Title: TG 20:2_32:2

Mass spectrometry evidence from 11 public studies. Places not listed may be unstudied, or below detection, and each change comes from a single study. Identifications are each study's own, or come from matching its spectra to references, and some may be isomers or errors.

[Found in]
- blood plasma (Homo sapiens); 3 studies
- liver (Mus musculus); 2 studies
- blood serum (Homo sapiens); 1 study
- umbilical cord blood plasma (Homo sapiens); 1 study
- A549 cells (Homo sapiens); 1 study
- liver tumor (Mus musculus); 1 study
- white adipose tissue (Myotis lucifugus); 1 study

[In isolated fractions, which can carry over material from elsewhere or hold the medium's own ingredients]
- SH-SY5Y cells, endolysosomes (Homo sapiens); 1 study

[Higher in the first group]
- bone marrow-derived macrophages from male C57BL/6J mice | TLR2 ligand (48 h) vs no ligand, both preloaded with acetylated LDL | 2.4x (n=4)
- bone marrow-derived macrophages from male C57BL/6J mice | TLR3 ligand (48 h) vs no ligand, both preloaded with acetylated LDL | 5x (n=4)
- bone marrow-derived macrophages from male C57BL/6J mice | TLR4 ligand (48 h) vs no ligand, both preloaded with acetylated LDL | 7.3x (n=4)
- bone marrow-derived macrophages from male C57BL/6J mice | TLR7 ligand (48 h) vs no ligand, both preloaded with acetylated LDL | 7.6x (n=4)
- bone marrow-derived macrophages from male C57BL/6J mice | TLR9 ligand (48 h) vs no ligand, both preloaded with acetylated LDL | 2.9x (n=4)
- liver of adult male C57BL/6N mice | high fat diet vs control diet, both PBS injected | 3.8x (n=4)